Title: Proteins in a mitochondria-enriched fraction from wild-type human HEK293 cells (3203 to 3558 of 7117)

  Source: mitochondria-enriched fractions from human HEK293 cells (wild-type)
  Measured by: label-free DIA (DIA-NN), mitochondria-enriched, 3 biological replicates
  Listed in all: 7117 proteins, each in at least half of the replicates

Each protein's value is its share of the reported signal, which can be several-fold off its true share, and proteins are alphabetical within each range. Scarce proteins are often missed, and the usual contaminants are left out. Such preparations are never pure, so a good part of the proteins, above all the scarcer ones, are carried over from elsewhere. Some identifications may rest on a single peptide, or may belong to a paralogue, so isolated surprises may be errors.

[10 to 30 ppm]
Gene	Name	Annotated in
ABCA2	ATP-binding cassette sub-family A member 2	endosome membrane and lysosome
ABT1	Activator of basal transcription 1	nucleus and nucleolus
ACAD8	Isobutyryl-CoA dehydrogenase, mitochondrial	mitochondrion
ACADS	Short-chain specific acyl-CoA dehydrogenase, mitochondrial	mitochondrion
ACAT2	Acetyl-CoA acetyltransferase, cytosolic	cytoplasm and cytosol
ACE	Angiotensin-converting enzyme	cell membrane and cytoplasm
ACYP1	Acylphosphatase-1	
ADCY6	Adenylate cyclase type 6	cell membrane and cell projection
ADH5	Alcohol dehydrogenase class-3	cytoplasm
ADSL	Adenylosuccinate lyase	
ADSS2	Adenylosuccinate synthetase isozyme 2	cytoplasm and mitochondrion
AGPAT3	1-acyl-sn-glycerol-3-phosphate acyltransferase gamma	endoplasmic reticulum and nucleus
AIF1L	Allograft inflammatory factor 1-like	cytoplasm and cytoskeleton
AKAP13	A-kinase anchor protein 13	cytoplasm and cytosol
AKR1B1	Aldo-keto reductase family 1 member B1	cytoplasm
ALG14	UDP-N-acetylglucosamine transferase subunit ALG14	endoplasmic reticulum
ALPG	Alkaline phosphatase, germ cell type	cell membrane
ANKH	Mineralization regulator ANKH	cell membrane
ANTXR1	Anthrax toxin receptor 1	cell membrane and cell projection
AP3D1	AP-3 complex subunit delta-1	cytoplasm and Golgi
APIP	Methylthioribulose-1-phosphate dehydratase	cytoplasm
APOBEC3F	DNA dC->dU-editing enzyme APOBEC-3F	cytoplasm and p-body
APP	Amyloid-beta precursor protein	cell membrane and membrane
APPL1	DCC-interacting protein 13-alpha	early endosome membrane and nucleus
APPL2	DCC-interacting protein 13-beta	early endosome membrane and nucleus
AQR	RNA helicase aquarius	nucleus and nucleoplasm
ARFGAP1	ADP-ribosylation factor GTPase-activating protein 1	cytoplasm and Golgi
ARHGEF1	Rho guanine nucleotide exchange factor 1	cytoplasm and membrane
ARPC1B	Actin-related protein 2/3 complex subunit 1B	cytoplasm and cytoskeleton
ARRB2	Beta-arrestin-2	cytoplasm and nucleus
ART5	Ecto-ADP-ribosyltransferase 5	secreted
ASPHD2	Aspartate beta-hydroxylase domain-containing protein 2	membrane
ASS1	Argininosuccinate synthase	cytoplasm and cytosol
ATF3	Cyclic AMP-dependent transcription factor ATF-3	nucleus
ATP11A	Phospholipid-transporting ATPase IH	cell membrane and early endosome
ATP11B	Phospholipid-transporting ATPase IF	recycling endosome membrane and early endosome
ATP5MJ	ATP synthase F(0) complex subunit j, mitochondrial	mitochondrion
ATP9B	Probable phospholipid-transporting ATPase IIB	Golgi
B2M	Beta-2-microglobulin	secreted and cell surface
B4GALT1	Beta-1,4-galactosyltransferase 1	Golgi and cell membrane
B4GALT5	Beta-1,4-galactosyltransferase 5	Golgi
BAIAP2	BAR/IMD domain-containing adapter protein 2	cytoplasm and membrane
BAZ2A	Bromodomain adjacent to zinc finger domain protein 2A	nucleus and nucleolus
BCL2	Apoptosis regulator Bcl-2	mitochondrion and nucleus
BCL2L11	Bcl-2-like protein 11	endomembrane system and mitochondrion
C2CD2L	Phospholipid transfer protein C2CD2L	endoplasmic reticulum and cell membrane
C6orf89	Bombesin receptor-activated protein C6orf89	Golgi and midbody
CACHD1	VWFA and cache domain-containing protein 1	membrane
CBX1	Chromobox protein homolog 1	nucleus
CCDC12	Coiled-coil domain-containing protein 12	
CCDC14	Coiled-coil domain-containing protein 14	cytoplasm and cytoskeleton
CCDC6	Coiled-coil domain-containing protein 6	cytoplasm and cytoskeleton
CCDC61	Centrosomal protein CCDC61	cytoplasm and cytoskeleton
CD109	CD109 antigen	cell membrane
CD81	CD81 antigen	cell membrane and basolateral cell membrane
CDCA3	Cell division cycle-associated protein 3	cytoplasm and cytosol
CELSR1	Cadherin EGF LAG seven-pass G-type receptor 1	cell membrane
CELSR2	Cadherin EGF LAG seven-pass G-type receptor 2	cell membrane
CEND1	Cell cycle exit and neuronal differentiation protein 1	membrane
CENPF	Centromere protein F	cytoplasm and perinuclear region
CEP250	Centrosome-associated protein CEP250	cytoplasm and perinuclear region
CHST12	Carbohydrate sulfotransferase 12	Golgi
CIAPIN1	Anamorsin	cytoplasm and nucleus
CIT	Citron Rho-interacting kinase	cytoplasm
CLASP1	CLIP-associating protein 1	cytoplasm and cytoskeleton
CLMN	Calmin	membrane
CLN5	Bis(monoacylglycero)phosphate synthase CLN5	lysosome and membrane
CLSTN1	Calsyntenin-1	postsynaptic cell membrane and endoplasmic reticulum
CNPY4	Protein canopy homolog 4	secreted
CNTNAP1	Contactin-associated protein 1	membrane and cell junction
CORO2A	Coronin-2A	
CRKL	Crk-like protein	
CSNK1D	Casein kinase I isoform delta	cytoplasm and nucleus
CSNK2A1	Casein kinase II subunit alpha	nucleus
CSPG4	Chondroitin sulfate proteoglycan 4	cell membrane and apical cell membrane
CTSC	Dipeptidyl peptidase 1	lysosome
CUL2	Cullin-2	nucleus
CUL3	Cullin-3	nucleus and Golgi
CYRIB	CYFIP-related Rac1 interactor B	membrane and mitochondrion
DAB2	Disabled homolog 2	cytoplasm and cytoplasmic vesicle
DCTN3	Dynactin subunit 3	cytoplasm and cytoskeleton
DDX31	ATP-dependent DNA helicase DDX31	nucleus and nucleolus
DGUOK	Deoxyguanosine kinase, mitochondrial	mitochondrion
DHDDS	Dehydrodolichyl diphosphate synthase complex subunit DHDDS	endoplasmic reticulum
DIAPH1	Protein diaphanous homolog 1	cell membrane and cell projection
DIP2B	Disco-interacting protein 2 homolog B	cell projection and dendrite
DLX5	Homeobox protein DLX-5	nucleus
DNAAF5	Dynein axonemal assembly factor 5	cytoplasm and dynein axonemal particle
DNAJC2	DnaJ homolog subfamily C member 2	nucleus and cytoplasm
DNAJC4	DnaJ homolog subfamily C member 4	membrane
DNAJC5	DnaJ homolog subfamily C member 5	cytoplasm and cytosol
DNLZ	DNL-type zinc finger protein	mitochondrion
DNM1	Dynamin-1	cell membrane and membrane
DUSP12	Dual specificity protein phosphatase 12	nucleus and cytoplasm
DUSP3	Dual specificity protein phosphatase 3	nucleus and cytoplasm
DYM	Dymeclin	cytoplasm and Golgi
EFL1	Elongation factor-like GTPase 1	
EIF2A	Eukaryotic translation initiation factor 2A	
EPB41L1	Band 4.1-like protein 1	cytoplasm and cytoskeleton
EPHA3	Ephrin type-A receptor 3	cell membrane and secreted
EPS15L1	Epidermal growth factor receptor substrate 15-like 1	cell membrane and nucleus
ERC1	ELKS/Rab6-interacting/CAST family member 1	cytoplasm and cytoskeleton
EXOC1	Exocyst complex component 1	midbody and midbody ring
EXOC5	Exocyst complex component 5	cytoplasm and midbody
EXOSC1	Exosome complex component CSL4	nucleus and nucleolus
EXOSC4	Exosome complex component RRP41	cytoplasm and nucleus
FAF1	FAS-associated factor 1	nucleus
FAM111B	Serine protease FAM111B	
FAM171A2	Protein FAM171A2	membrane
FASTKD1	FAST kinase domain-containing protein 1, mitochondrial	mitochondrion
FASTKD3	FAST kinase domain-containing protein 3, mitochondrial	mitochondrion
FBXL3	F-box/LRR-repeat protein 3	nucleus and cytoplasm
FCF1	rRNA-processing protein FCF1 homolog	nucleus and nucleolus
FLYWCH2	FLYWCH family member 2	
FRAS1	Extracellular matrix organizing protein FRAS1	cell membrane
FRYL	Protein furry homolog-like	
GALNS	N-acetylgalactosamine-6-sulfatase	lysosome
GALNT3	Polypeptide N-acetylgalactosaminyltransferase 3	Golgi
GLMP	Glycosylated lysosomal membrane protein	lysosome
GNA12	Guanine nucleotide-binding protein subunit alpha-12	cell membrane and lateral cell membrane
GOLGA1	Golgin subfamily A member 1	Golgi and cytoplasmic vesicle
GRAMD4	GRAM domain-containing protein 4	mitochondrion and endoplasmic reticulum
GSK3B	Glycogen synthase kinase-3 beta	cytoplasm and nucleus
GSTZ1	Maleylacetoacetate isomerase	cytoplasm
HAT1	Histone acetyltransferase type B catalytic subunit	nucleus and mitochondrion
HELLS	Lymphoid-specific helicase	nucleus
HIP1	Huntingtin-interacting protein 1	cytoplasm and nucleus
HIP1R	Huntingtin-interacting protein 1-related protein	cytoplasm and perinuclear region
HLA-E	HLA class I histocompatibility antigen, alpha chain E	cell membrane and Golgi
HMGCL	Hydroxymethylglutaryl-CoA lyase, mitochondrial	mitochondrion and peroxisome
HNRNPF	Heterogeneous nuclear ribonucleoprotein F	nucleus and nucleoplasm
HSP90AA4P	Putative heat shock protein HSP 90-alpha A4	cytoplasm
HUWE1	E3 ubiquitin-protein ligase HUWE1	cytoplasm and nucleus
IL17RA	Interleukin-17 receptor A	cell membrane and secreted
IMPDH1	Inosine-5'-monophosphate dehydrogenase 1	cytoplasm and nucleus
INPP5K	Inositol polyphosphate 5-phosphatase K	endoplasmic reticulum and cytoplasm
INTS3	Integrator complex subunit 3	nucleus and cytoplasm
INTS5	Integrator complex subunit 5	nucleus and cytoplasm
INTS8	Integrator complex subunit 8	nucleus and chromosome
IQGAP3	Ras GTPase-activating-like protein IQGAP3	
ITGA3	Integrin alpha-3	cell membrane and cell projection
ITPR1	Inositol 1,4,5-trisphosphate-gated calcium channel ITPR1	endoplasmic reticulum and cytoplasmic vesicle
JPH1	Junctophilin-1	cell membrane and endoplasmic reticulum
JTB	Protein JTB	membrane and mitochondrion
KAT7	Histone acetyltransferase KAT7	nucleus and chromosome
KDELR3	ER lumen protein-retaining receptor 3	endoplasmic reticulum and Golgi
KIAA1191	Putative monooxygenase p33MONOX	cytoplasm
KIF23	Kinesin-like protein KIF23	nucleus and cytoplasm
KIF4A	Chromosome-associated kinesin KIF4A	nucleus and cytoplasm
LAMTOR5	Ragulator complex protein LAMTOR5	lysosome and cytoplasm
LANCL2	LanC-like protein 2	nucleus and cytoplasm
LARP7	La-related protein 7	nucleus and nucleoplasm
LDB3	LIM domain-binding protein 3	cytoplasm and perinuclear region
LPGAT1	Acyl-CoA:lysophosphatidylglycerol acyltransferase 1	endoplasmic reticulum
LRCH3	DISP complex protein LRCH3	cytoplasm
LRIG2	Leucine-rich repeats and immunoglobulin-like domains protein 2	cell membrane and cytoplasm
LRP6	Low-density lipoprotein receptor-related protein 6	cell membrane and endoplasmic reticulum
LRRC4B	Leucine-rich repeat-containing protein 4B	membrane and presynaptic cell membrane
LRRC8D	Volume-regulated anion channel subunit LRRC8D	cell membrane and endoplasmic reticulum
LUC7L2	Putative RNA-binding protein Luc7-like 2	nucleus and nucleoplasm
MAK16	Protein MAK16 homolog	nucleus and nucleolus
MAP4K4	Mitogen-activated protein kinase kinase kinase kinase 4	cytoplasm
MAP7	Ensconsin	cytoplasm and perinuclear region
MAPRE3	Microtubule-associated protein RP/EB family member 3	cytoplasm and cytoskeleton
MBOAT2	Membrane-bound glycerophospholipid O-acyltransferase 2	endoplasmic reticulum
MBTD1	MBT domain-containing protein 1	nucleus and chromosome
MBTPS1	Membrane-bound transcription factor site-1 protease	endoplasmic reticulum and Golgi
MBTPS2	Membrane-bound transcription factor site-2 protease	membrane and cytoplasm
MECR	Enoyl-[acyl-carrier-protein] reductase, mitochondrial	mitochondrion and cytoplasm
MFSD6	Major facilitator superfamily domain-containing protein 6	membrane
MIB2	E3 ubiquitin-protein ligase MIB2	cytoplasm and endosome
MICAL2	[F-actin]-monooxygenase MICAL2	nucleus and cytoplasm
MITD1	MIT domain-containing protein 1	late endosome membrane and midbody
MIX23	Protein MIX23	
MPHOSPH8	M-phase phosphoprotein 8	nucleus and chromosome
MRPS18A	Large ribosomal subunit protein mL66	mitochondrion
MRS2	Magnesium transporter MRS2 homolog, mitochondrial	mitochondrion
MTHFR	Methylenetetrahydrofolate reductase (NADPH)	
MTHFS	5-formyltetrahydrofolate cyclo-ligase	cytoplasm
MTO1	5-taurinomethyluridine-[tRNA] synthase subunit MTO1, mitochondrial	mitochondrion
MTRF1L	Peptide chain release factor 1-like, mitochondrial	mitochondrion
MYL6B	Myosin light chain 6B	
MYO1B	Unconventional myosin-Ib	
MYO3B	Myosin-IIIb	cytoplasm and cytoskeleton
NACC1	Nucleus accumbens-associated protein 1	nucleus and cytoplasm
NAGA	Alpha-N-acetylgalactosaminidase	lysosome
NCAPD3	Condensin-2 complex subunit D3	nucleus
NCAPG	Condensin complex subunit 3	nucleus and cytoplasm
NCBP3	Nuclear cap-binding protein subunit 3	nucleus and cytoplasm
NCS1	Neuronal calcium sensor 1	Golgi and postsynaptic density
NDE1	Nuclear distribution protein nudE homolog 1	cytoplasm and cytoskeleton
NDUFS5	NADH dehydrogenase [ubiquinone] iron-sulfur protein 5	mitochondrion
NECTIN2	Nectin-2	cell membrane
NES	Nestin	
NF2	Merlin	cell projection and filopodium membrane
NHSL3	NHS-like protein 3	
NIFK	MKI67 FHA domain-interacting nucleolar phosphoprotein	nucleus and nucleolus
NOC4L	Nucleolar complex protein 4 homolog	nucleus and nucleolus
NOP14	Nucleolar protein 14	nucleus and nucleolus
NR2F6	Nuclear receptor subfamily 2 group F member 6	nucleus
NRF1	Nuclear respiratory factor 1	nucleus
NSRP1	Nuclear speckle splicing regulatory protein 1	nucleus
NUBP2	Cytosolic Fe-S cluster assembly factor NUBP2	nucleus and cytoplasm
NUBPL	Iron-sulfur cluster transfer protein NUBPL	mitochondrion
NYNRIN	Protein NYNRIN	membrane
OGT	UDP-N-acetylglucosamine--peptide N-acetylglucosaminyltransferase 110 kDa subunit	nucleus and cytoplasm
OPN1SW	Short-wave-sensitive opsin 1	cell membrane and photoreceptor inner segment
P3H3	Prolyl 3-hydroxylase 3	endoplasmic reticulum
PACC1	Proton-activated chloride channel	cell membrane
PAFAH1B3	Platelet-activating factor acetylhydrolase IB subunit alpha1	cytoplasm
PAM	Peptidyl-glycine alpha-amidating monooxygenase	cytoplasmic vesicle and secretory vesicle membrane
PAQR3	Progestin and adipoQ receptor family member 3	Golgi
PARD6G	Partitioning defective 6 homolog gamma	cytoplasm and cell membrane
PARP16	Protein mono-ADP-ribosyltransferase PARP16	endoplasmic reticulum
PAX6	Paired box protein Pax-6	nucleus
PCBD1	Pterin-4-alpha-carbinolamine dehydratase	cytoplasm and nucleus
PCF11	Pre-mRNA cleavage complex 2 protein Pcf11	nucleus
PDCD2L	Programmed cell death protein 2-like	
PDSS1	All trans-polyprenyl-diphosphate synthase PDSS1	mitochondrion
PEX11A	Peroxisomal membrane protein 11A	peroxisome
PEX12	Peroxisome assembly protein 12	peroxisome
PFKL	ATP-dependent 6-phosphofructokinase, liver type	cytoplasm
PHC2	Polyhomeotic-like protein 2	nucleus
PIBF1	Progesterone-induced-blocking factor 1	cytoplasm and cytoskeleton
PIGN	GPI ethanolamine phosphate transferase 1	endoplasmic reticulum
PISD	Phosphatidylserine decarboxylase proenzyme, mitochondrial	mitochondrion and cytoplasm
PKN2	Serine/threonine-protein kinase N2	cytoplasm and nucleus
PKP3	Plakophilin-3	nucleus and cell junction
PLCB3	1-phosphatidylinositol 4,5-bisphosphate phosphodiesterase beta-3	cytoplasm and membrane
PLPBP	Pyridoxal phosphate homeostasis protein	
PLSCR1	Phospholipid scramblase 1	cell membrane and nucleus
PLXNA2	Plexin-A2	cell membrane
PLXND1	Plexin-D1	cell membrane and cell projection
PMVK	Phosphomevalonate kinase	cytoplasm and cytosol
POLR1D	DNA-directed RNA polymerases I and III subunit RPAC2	nucleus and nucleolus
POLR1G	DNA-directed RNA polymerase I subunit RPA34	nucleus and nucleolus
POLR3C	DNA-directed RNA polymerase III subunit RPC3	nucleus
POMK	Protein O-mannose kinase	endoplasmic reticulum
POTEE	POTE ankyrin domain family member E	
PPAN	Suppressor of SWI4 1 homolog	nucleus and nucleolus
PPIE	Peptidyl-prolyl cis-trans isomerase E	nucleus
PPIH	Peptidyl-prolyl cis-trans isomerase H	nucleus and cytoplasm
PPIL1	Peptidyl-prolyl cis-trans isomerase-like 1	nucleus
PPP1R21	Protein phosphatase 1 regulatory subunit 21	early endosome
PPP1R8	Nuclear inhibitor of protein phosphatase 1	nucleus and cytoplasm
PPP5C	Serine/threonine-protein phosphatase 5	nucleus and cytoplasm
PPTC7	Protein phosphatase PTC7 homolog	mitochondrion
PRKD3	Serine/threonine-protein kinase D3	cytoplasm and membrane
PROS1	Vitamin K-dependent protein S	secreted
PRP4K	Serine/threonine-protein kinase PRP4 homolog	nucleus and chromosome
PSMB4	Proteasome subunit beta type-4	cytoplasm and nucleus
PTGES	Prostaglandin E synthase	membrane and cytoplasm
PTPN23	Tyrosine-protein phosphatase non-receptor type 23	nucleus and cytoplasm
PXMP4	Peroxisomal membrane protein 4	peroxisome
PYGB	Glycogen phosphorylase, brain form	
RAB31	Ras-related protein Rab-31	Golgi and early endosome
RAB36	Ras-related protein Rab-36	Golgi
RAB3GAP1	Rab3 GTPase-activating protein catalytic subunit	cytoplasm and endoplasmic reticulum
RAD23B	UV excision repair protein RAD23 homolog B	nucleus and cytoplasm
RALGAPB	Ral GTPase-activating protein subunit beta	
RAP1B	Ras-related protein Rap-1b	cell membrane and cytoplasm
RASL10B	Ras-like protein family member 10B	cell membrane
RB1CC1	RB1-inducible coiled-coil protein 1	nucleus and cytoplasm
RBM15	RNA-binding protein 15	nucleus and nucleoplasm
RBM22	Pre-mRNA-splicing factor RBM22	nucleus and cytoplasm
RBM25	RNA-binding protein 25	nucleus and cytoplasm
RBMX2	RNA-binding motif protein, X-linked 2	nucleus
RCOR1	REST corepressor 1	nucleus
RIC8A	Chaperone Ric-8A	cytoplasm and cell cortex
RNF170	E3 ubiquitin-protein ligase RNF170	endoplasmic reticulum
RNF20	E3 ubiquitin-protein ligase BRE1A	nucleus
RPTOR	Regulatory-associated protein of mTOR	lysosome and cytoplasm
RSAD1	Radical S-adenosyl methionine domain-containing protein 1, mitochondrial	mitochondrion
RSL24D1	Probable ribosome biogenesis protein RLP24	nucleus and nucleolus
RSPRY1	RING finger and SPRY domain-containing protein 1	secreted
RTN2	Reticulon-2	endoplasmic reticulum and sarcoplasmic reticulum membrane
SAMD1	Sterile alpha motif domain-containing protein 1	nucleus and chromosome
SBF1	Myotubularin-related protein 5	cytoplasm and perinuclear region
SDHAF2	Succinate dehydrogenase assembly factor 2, mitochondrial	mitochondrion
SDK2	Protein sidekick-2	cell membrane and synapse
SEC23IP	SEC23-interacting protein	cytoplasmic vesicle and copii-coated vesicle membrane
SENP3	Sentrin-specific protease 3	nucleus and nucleolus
SFT2D2	Vesicle transport protein SFT2B	membrane
SGF29	SAGA-associated factor 29	nucleus
SH3GLB2	Endophilin-B2	cytoplasm
SLC25A29	Mitochondrial basic amino acids transporter	mitochondrion
SLC30A7	Zinc transporter 7	Golgi and cytoplasmic vesicle
SMARCC1	SWI/SNF complex subunit SMARCC1	nucleus and cytoplasm
SMARCD2	SWI/SNF-related matrix-associated actin-dependent regulator of chromatin subfamily D member 2	nucleus
SMNDC1	Survival of motor neuron-related-splicing factor 30	nucleus and cajal body
SMS	Spermine synthase	
SNAP47	Synaptosomal-associated protein 47	endomembrane system and cytoplasm
SNTA1	Alpha-1-syntrophin	cell membrane and sarcolemma
SNX14	Sorting nexin-14	lysosome and late endosome membrane
SNX17	Sorting nexin-17	cytoplasm and early endosome
SNX5	Sorting nexin-5	endosome and early endosome
SORL1	Sortilin-related receptor	Golgi and endosome membrane
SPAG9	C-Jun-amino-terminal kinase-interacting protein 4	cytoplasm and perinuclear region
SPECC1	Cytospin-B	nucleus and membrane
SPINT1	Kunitz-type protease inhibitor 1	secreted and cytoplasm
SPON1	Spondin-1	secreted and extracellular space
SREBF2	Sterol regulatory element-binding protein 2	endoplasmic reticulum and Golgi
ST3GAL6	Type 2 lactosamine alpha-2,3-sialyltransferase	Golgi
STAT1	Signal transducer and activator of transcription 1-alpha/beta	cytoplasm and nucleus
SUZ12	Polycomb protein SUZ12	nucleus
SV2A	Synaptic vesicle glycoprotein 2A	presynapse and cytoplasmic vesicle
SWAP70	Switch-associated protein 70	cytoplasm and cell membrane
SYNE1	Nesprin-1	nucleus and cytoplasm
SYNGR3	Synaptogyrin-3	cytoplasmic vesicle and secretory vesicle
TAOK2	Serine/threonine-protein kinase TAO2	cytoplasmic vesicle membrane and cytoplasm
TBC1D31	TBC1 domain family member 31	cytoplasm and cytoskeleton
TBL3	Transducin beta-like protein 3	nucleus and nucleolus
TCAF1	TRPM8 channel-associated factor 1	cell membrane
TENM3	Teneurin-3	cell membrane and cell projection
TFCP2	Alpha-globin transcription factor CP2	nucleus
TGFB1	Transforming growth factor beta-1 proprotein	secreted and extracellular space
THG1L	Probable tRNA(His) guanylyltransferase	cytoplasm and mitochondrion
THOC1	THO complex subunit 1	nucleus and nucleoplasm
TK2	Thymidine kinase 2, mitochondrial	mitochondrion
TMA16	Translation machinery-associated protein 16	nucleus
TMCO3	Transmembrane and coiled-coil domain-containing protein 3	membrane
TMEM120A	Transmembrane protein 120A	cell membrane and nucleus
TMTC2	Protein O-mannosyl-transferase TMTC2	membrane and endoplasmic reticulum
TMUB2	Transmembrane and ubiquitin-like domain-containing protein 2	membrane
TOE1	Target of EGR1 protein 1	nucleus and nucleolus
TOM1L1	TOM1-like protein 1	Golgi and endosome membrane
TOP3A	DNA topoisomerase 3-alpha	mitochondrion
TOR2A	Prosalusin	secreted
TRAPPC1	Trafficking protein particle complex subunit 1	Golgi and endoplasmic reticulum
TRIM13	E3 ubiquitin-protein ligase TRIM13	endoplasmic reticulum
TRMT2B	tRNA (uracil-5-)-methyltransferase homolog B	mitochondrion
TRMT5	tRNA (guanine(37)-N(1))-methyltransferase	mitochondrion and nucleus
TRPT1	tRNA 2'-phosphotransferase 1	
TTF2	Transcription termination factor 2	cytoplasm and nucleus
UBA2	SUMO-activating enzyme subunit 2	cytoplasm and nucleus
UBE2J2	Ubiquitin-conjugating enzyme E2 J2	endoplasmic reticulum
UHRF2	E3 ubiquitin-protein ligase UHRF2	nucleus and chromosome
UNC13C	Protein unc-13 homolog C	cytoplasm and membrane
UTP18	U3 small nucleolar RNA-associated protein 18 homolog	nucleus and nucleolus
UTP20	Small subunit processome component 20 homolog	nucleus and nucleolus
UTP3	Something about silencing protein 10	nucleus and nucleolus
UTP6	U3 small nucleolar RNA-associated protein 6 homolog	nucleus and nucleolus
VRK1	Serine/threonine-protein kinase VRK1	nucleus and cytoplasm
WDR45B	WD repeat domain phosphoinositide-interacting protein 3	preautophagosomal structure and lysosome
WDR46	WD repeat-containing protein 46	nucleus and nucleolus
WLS	Protein wntless homolog	Golgi and cytoplasmic vesicle membrane
WTAP	Pre-mRNA-splicing regulator WTAP	nucleus and nucleoplasm
XRN1	5'-3' exoribonuclease 1	cytoplasm
YIF1A	Protein YIF1A	endoplasmic reticulum and Golgi
ZC3H7A	Zinc finger CCCH domain-containing protein 7A	nucleus
ZC3H7B	Zinc finger CCCH domain-containing protein 7B	nucleus
ZCCHC3	Zinc finger CCHC domain-containing protein 3	cytoplasm
ZDHHC21	Palmitoyltransferase ZDHHC21	Golgi and cell membrane
ZIC2	Zinc finger protein ZIC 2	nucleus and cytoplasm
ZMYND8	MYND-type zinc finger-containing chromatin reader ZMYND8	nucleus and chromosome
ZNF593	Zinc finger protein 593	nucleus and nucleolus